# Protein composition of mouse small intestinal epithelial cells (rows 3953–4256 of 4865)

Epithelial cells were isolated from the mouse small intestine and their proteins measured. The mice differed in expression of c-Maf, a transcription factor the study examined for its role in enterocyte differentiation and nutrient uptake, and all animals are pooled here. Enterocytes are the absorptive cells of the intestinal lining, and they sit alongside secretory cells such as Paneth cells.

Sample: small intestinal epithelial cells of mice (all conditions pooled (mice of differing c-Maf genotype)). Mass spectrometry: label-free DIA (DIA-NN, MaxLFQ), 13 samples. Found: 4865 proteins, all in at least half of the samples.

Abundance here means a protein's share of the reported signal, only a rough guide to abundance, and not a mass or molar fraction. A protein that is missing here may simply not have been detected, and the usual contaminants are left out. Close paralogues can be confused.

- Pkn1 [12 ppm]
- Lmbrd2 [12 ppm]
- Cfb [12 ppm]
- Cstf2 [12 ppm, detected in 12 of 13]
- Golga4 [12 ppm]
- Nr3c1 [12 ppm]
- Znf512 [12 ppm]
- Clic6 [12 ppm]
- Tex2 [12 ppm]
- Hnf1a [12 ppm]
- Ttc13 [12 ppm, detected in 11 of 13]
- Hpf1 [12 ppm]
- Cx3cl1 [12 ppm, detected in 12 of 13]
- Plk1 [12 ppm, detected in 10 of 13]
- Klf5 [12 ppm, detected in 12 of 13]
- Igsf3 [12 ppm]
- Adprs [12 ppm]
- Virma [12 ppm]
- Gabpa [12 ppm, detected in 11 of 13]
- Pak3/Pak2 [12 ppm, detected in 10 of 13]
- Entpd7 [12 ppm]
- Camsap3 [12 ppm]
- Mios [12 ppm]
- Smyd5 [12 ppm]
- Sh3bgrl2 [12 ppm, detected in 11 of 13]
- Daglb [12 ppm]
- Ube2h [12 ppm, detected in 9 of 13]
- Ankhd1 [12 ppm, detected in 12 of 13]
- Gyg1 [12 ppm, detected in 11 of 13]
- Nle1 [12 ppm]
- Lman2l [12 ppm]
- Skic2 [12 ppm]
- Scaf1 [12 ppm]
- Shroom3 [12 ppm]
- Shpk [12 ppm]
- Trim26 [12 ppm, detected in 11 of 13]
- Lrrfip1 [12 ppm]
- Cpne1 [12 ppm, detected in 11 of 13]
- Itga1 [12 ppm, detected in 11 of 13]
- Ciao1 [12 ppm]
- Ssu72 [12 ppm]
- Mul1 [12 ppm, detected in 8 of 13]
- Dnajc5 [12 ppm]
- Alg1 [12 ppm]
- Adam9 [12 ppm]
- Htatsf1 [12 ppm]
- Parp4 [12 ppm]
- Ptcd2 [12 ppm, detected in 12 of 13]
- Clps [12 ppm, detected in 10 of 13]
- Sdcbp2 [12 ppm]
- Stk38 [12 ppm]
- Gopc [12 ppm]
- Gpatch4 [12 ppm, detected in 11 of 13]
- Ighv5-12 [12 ppm, detected in 9 of 13]
- Hid1 [12 ppm]
- Hectd1 [12 ppm]
- Rras2 [12 ppm]
- Slc30a5 [12 ppm]
- Tex10 [12 ppm]
- Max [12 ppm]
- Iscu [12 ppm]
- Vps28 [12 ppm]
- Jpt2 [12 ppm]
- Tubal3 [12 ppm, detected in 9 of 13]
- Pola2 [12 ppm, detected in 11 of 13]
- Gnl2 [12 ppm, detected in 11 of 13]
- Stag1 [12 ppm]
- Slc9a8 [12 ppm]
- Mapk9 [12 ppm, detected in 10 of 13]
- Pof1b [12 ppm, detected in 10 of 13]
- Crim1 [12 ppm, detected in 12 of 13]
- Irf3 [12 ppm]
- Sun2 [12 ppm]
- Ints9 [12 ppm, detected in 11 of 13]
- Ighv1-76 [12 ppm, detected in 9 of 13]
- Wdr26 [12 ppm]
- Scd3 [12 ppm]
- Slc4a7 [12 ppm, detected in 12 of 13]
- Fdx1 [12 ppm]
- Poglut3 [12 ppm, detected in 12 of 13]
- Vrk2 [12 ppm, detected in 11 of 13]
- Fbxo38 [12 ppm]
- Vdr [12 ppm, detected in 12 of 13]
- Itpr2 [11 ppm, detected in 12 of 13]
- Nfib [11 ppm, detected in 10 of 13]
- Frmd8 [11 ppm]
- Elp3 [11 ppm, detected in 11 of 13]
- Ylpm1 [11 ppm]
- Bms1 [11 ppm, detected in 12 of 13]
- Ms4a10 [11 ppm, detected in 12 of 13]
- Kdm1b [11 ppm, detected in 11 of 13]
- Dgkz [11 ppm]
- Zdhhc3 [11 ppm]
- Usp24 [11 ppm]
- Vma12 [11 ppm, detected in 11 of 13]
- Itpka [11 ppm]
- Entpd2 [11 ppm]
- Vamp4 [11 ppm]
- Ppp1r10 [11 ppm]
- Q80WR5, UPF0688 protein C1orf174 homolog [11 ppm]
- Wwox [11 ppm]
- Jak1 [11 ppm]
- Mlst8 [11 ppm, detected in 12 of 13]
- Prcp [11 ppm]
- Gpkow [11 ppm, detected in 12 of 13]
- Mcmbp [11 ppm]
- Ubxn8 [11 ppm]
- Gtf3c1 [11 ppm]
- Xrcc5 [11 ppm, detected in 10 of 13]
- Ppp2r5e [11 ppm]
- Pdcl3 [11 ppm, detected in 10 of 13]
- Usp33 [11 ppm]
- Cdk5 [11 ppm, detected in 12 of 13]
- Pxn [11 ppm, detected in 11 of 13]
- Nop9 [11 ppm, detected in 9 of 13]
- Avl9 [11 ppm]
- Myadm [11 ppm]
- Kif1c [11 ppm]
- Eipr1 [11 ppm, detected in 12 of 13]
- Pigb [11 ppm, detected in 12 of 13]
- Ccdc86 [11 ppm]
- Nek9 [11 ppm, detected in 12 of 13]
- Pdpr [11 ppm]
- Nherf4 [11 ppm, detected in 10 of 13]
- Strn4 [11 ppm]
- Znf830 [11 ppm]
- Mocs3 [11 ppm]
- Fbln1 [11 ppm]
- Pank2/Pank3 [11 ppm]
- Tbc1d17 [11 ppm, detected in 12 of 13]
- Gprin3 [11 ppm]
- Tyms [11 ppm, detected in 10 of 13]
- Dctn5 [11 ppm]
- Mrpl35 [11 ppm]
- Cdca8 [11 ppm, detected in 10 of 13]
- Nlrx1 [11 ppm]
- Ciao3 [11 ppm, detected in 11 of 13]
- Chd2/Chd1 [11 ppm, detected in 8 of 13]
- Acyp1 [11 ppm]
- Arsb [11 ppm]
- Csnk1g3 [11 ppm]
- Wdhd1 [11 ppm]
- Exosc8 [11 ppm]
- Nip7 [11 ppm, detected in 12 of 13]
- Pbxip1 [11 ppm]
- Clcn3 [11 ppm, detected in 11 of 13]
- Ifih1 [11 ppm]
- Eefsec [11 ppm]
- Daam1 [11 ppm, detected in 12 of 13]
- Nfkb2 [11 ppm]
- Pinx1 [11 ppm, detected in 12 of 13]
- Nbea/Lrba [11 ppm, detected in 12 of 13]
- Akap8 [11 ppm]
- Pex12 [11 ppm]
- Trim32 [11 ppm]
- Znf638 [11 ppm]
- Znf330 [11 ppm]
- Ivns1abp [11 ppm, detected in 12 of 13]
- Dolpp1 [11 ppm]
- Bet1l [11 ppm, detected in 10 of 13]
- Abt1 [11 ppm, detected in 12 of 13]
- Pdss2 [11 ppm, detected in 9 of 13]
- Kin [11 ppm]
- Csnk2a2 [11 ppm]
- Rbm26 [11 ppm]
- Ca8 [11 ppm, detected in 11 of 13]
- Bag3 [11 ppm]
- Sar1a [11 ppm]
- Ppp4r2 [11 ppm]
- Tmem176b [10 ppm]
- Bfar [10 ppm]
- Gtf3c4 [10 ppm]
- Ankzf1 [10 ppm, detected in 12 of 13]
- Neo1 [10 ppm]
- Mapkapk2/Mapkapk3 [10 ppm, detected in 11 of 13]
- Sema4a [10 ppm]
- Slc12a8 [10 ppm, detected in 9 of 13]
- Trmt5 [10 ppm]
- Armcx3 [10 ppm, detected in 12 of 13]
- Sh3gl1 [10 ppm]
- Edc3 [10 ppm]
- Fhl1 [10 ppm]
- Dnajc25 [10 ppm]
- Clstn1 [10 ppm, detected in 10 of 13]
- Mcpt2 [10 ppm, detected in 10 of 13]
- Nmnat3 [10 ppm, detected in 10 of 13]
- Dhx36 [10 ppm, detected in 9 of 13]
- Cebpz [10 ppm]
- Lsm14a [10 ppm]
- Arfgef2/Arfgef1 [10 ppm]
- Rock1 [10 ppm]
- Tifa [10 ppm, detected in 7 of 13]
- Igf1r [10 ppm]
- Cdkn2aip [10 ppm]
- Slc35f6 [10 ppm, detected in 12 of 13]
- Igbp1 [10 ppm]
- Abcc2 [10 ppm, detected in 12 of 13]
- Ublcp1 [10 ppm, detected in 12 of 13]
- Usf2 [10 ppm]
- Nufip2 [10 ppm]
- Tmem161a [10 ppm, detected in 11 of 13]
- Ythdc1 [10 ppm]
- Vrk3 [10 ppm]
- Tmub2 [10 ppm, detected in 9 of 13]
- Nol9 [10 ppm]
- Rbm4/Rbm4b [10 ppm]
- Rsu1 [10 ppm]
- 0610012G03Rik [10 ppm, detected in 12 of 13]
- Fryl [10 ppm, detected in 12 of 13]
- Ptk6 [10 ppm, detected in 9 of 13]
- Cbll1 [10 ppm, detected in 12 of 13]
- Rap1gap2 [10 ppm, detected in 12 of 13]
- Ddr1 [10 ppm]
- Map2k3 [9.9 ppm]
- Rabgap1 [9.9 ppm]
- Mier1 [9.9 ppm, detected in 11 of 13]
- Chkb [9.9 ppm, detected in 11 of 13]
- Hacl1 [9.9 ppm]
- Osbpl10 [9.9 ppm]
- Uckl1 [9.9 ppm, detected in 10 of 13]
- Bckdhb [9.9 ppm, detected in 10 of 13]
- Pip4p1 [9.9 ppm]
- Dcaf8 [9.9 ppm]
- Ilk [9.9 ppm, detected in 12 of 13]
- Map1s [9.9 ppm]
- Terf2 [9.9 ppm]
- Dpp9 [9.8 ppm]
- Tfb1m [9.8 ppm, detected in 9 of 13]
- Ces1e [9.8 ppm, detected in 12 of 13]
- Cstf1 [9.8 ppm, detected in 11 of 13]
- Tmem68 [9.8 ppm, detected in 10 of 13]
- Naa40 [9.8 ppm, detected in 12 of 13]
- Nme4 [9.7 ppm]
- Skic8 [9.7 ppm, detected in 10 of 13]
- Ints7 [9.7 ppm]
- Senp3 [9.7 ppm, detected in 10 of 13]
- Mtor [9.7 ppm]
- Sipa1l1 [9.6 ppm, detected in 11 of 13]
- Med14 [9.6 ppm, detected in 10 of 13]
- Hpd [9.6 ppm, detected in 10 of 13]
- Bptf [9.6 ppm]
- Top3b [9.6 ppm, detected in 12 of 13]
- Smarca2 [9.6 ppm, detected in 11 of 13]
- Pex13 [9.5 ppm, detected in 12 of 13]
- Atxn2 [9.5 ppm]
- Las1l [9.5 ppm]
- Plekhg6 [9.5 ppm, detected in 10 of 13]
- Ttc9c [9.5 ppm, detected in 11 of 13]
- Adcy9 [9.5 ppm]
- Atp13a3 [9.5 ppm]
- Cul2 [9.5 ppm]
- Rnf40 [9.5 ppm]
- Prkci [9.4 ppm]
- Ndufaf5 [9.4 ppm]
- Ythdf2 [9.4 ppm]
- Rufy3 [9.4 ppm]
- Ppp4r1 [9.4 ppm]
- Rreb1 [9.4 ppm]
- Aurkb [9.4 ppm, detected in 11 of 13]
- Fam177a1 [9.4 ppm]
- Ptgr2 [9.4 ppm]
- Ccdc22 [9.4 ppm, detected in 9 of 13]
- Fastkd2 [9.4 ppm, detected in 11 of 13]
- Pkn2 [9.4 ppm]
- Rexo4 [9.3 ppm, detected in 12 of 13]
- Aspscr1 [9.3 ppm]
- Ipo9 [9.3 ppm]
- Usp3 [9.3 ppm, detected in 10 of 13]
- Mrs2 [9.3 ppm, detected in 11 of 13]
- Pfkfb2 [9.3 ppm]
- Slc25a16 [9.2 ppm]
- Grk2 [9.2 ppm]
- Nfkb1 [9.2 ppm]
- Mt2 [9.2 ppm]
- Slc52a2 [9.2 ppm, detected in 11 of 13]
- Des [9.2 ppm, detected in 11 of 13]
- Dus3l [9.2 ppm, detected in 11 of 13]
- Leo1 [9.2 ppm]
- Rbm42 [9.2 ppm, detected in 8 of 13]
- Slc2a9 [9.1 ppm]
- Exosc2 [9.1 ppm]
- Slc18b1 [9.1 ppm]
- Utp11 [9.1 ppm]
- Limd1 [9.1 ppm]
- Soat1 [9.1 ppm, detected in 11 of 13]
- Tgtp2/Tgtp1 [9.1 ppm, detected in 10 of 13]
- Ormdl1 [9.1 ppm, detected in 12 of 13]
- Trappc13 [9.1 ppm, detected in 11 of 13]
- Slc35d1 [9.1 ppm]
- Dhx32 [9.1 ppm, detected in 12 of 13]
- Fip1l1 [9 ppm, detected in 11 of 13]
- Brk1 [9 ppm, detected in 11 of 13]
- Coq8b [9 ppm]
- Tmem245 [9 ppm, detected in 11 of 13]
- Man2c1 [9 ppm, detected in 10 of 13]
- Dhx35 [9 ppm, detected in 12 of 13]
- Cldnd1 [9 ppm, detected in 10 of 13]
- Bsdc1 [8.9 ppm, detected in 12 of 13]
- Nos1ap [8.9 ppm, detected in 11 of 13]
- Foxred1 [8.9 ppm]
- Tbc1d20 [8.9 ppm, detected in 10 of 13]
- Adcy6 [8.9 ppm]
- Gbp6 [8.9 ppm]
- Rela [8.9 ppm]